# ECE2 knockout versus control: proteins in culture medium of human iPSC-derived cerebral organoids

Endothelin-converting enzyme-2 (ECE2) is a membrane metalloprotease found in secretory vesicles. It processes peptide precursors such as big endothelin. Biallelic variants in ECE2 have been found in people with periventricular heterotopia, a disorder in which some newborn cortical neurons fail to migrate away from the ventricles. Here, medium conditioned by day-60 cerebral organoids grown from ECE2 knockout iPSCs was compared with medium from control organoids.

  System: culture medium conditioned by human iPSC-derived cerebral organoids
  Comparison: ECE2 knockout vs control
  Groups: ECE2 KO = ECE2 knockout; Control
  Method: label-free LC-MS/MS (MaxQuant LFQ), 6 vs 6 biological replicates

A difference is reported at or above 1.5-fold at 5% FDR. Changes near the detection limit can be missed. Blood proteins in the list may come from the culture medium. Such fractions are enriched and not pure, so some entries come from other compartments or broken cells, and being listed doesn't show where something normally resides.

Of 73 proteins tested, none was higher and 2 lower in “ECE2 KO” than in “Control”.

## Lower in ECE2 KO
Lumican (LUM): 4.2-fold, 6/6 agree, q=0.004; Transforming growth factor-beta-induced protein ig-h3 (TGFBI): 3.4-fold, 5/5 agree, q=0.004.

Both proteins that pass the test, lumican and TGFBI, are collagen-binding extracellular matrix proteins, and both are lower in medium from knockout organoids. This fits a role for ECE2 in making or releasing matrix components. The knockout is a genome-edited iPSC line compared with its control line, so some differences could reflect the line rather than loss of ECE2 alone. The six replicates per group come from three organoid batches, so they are not six independent cultures.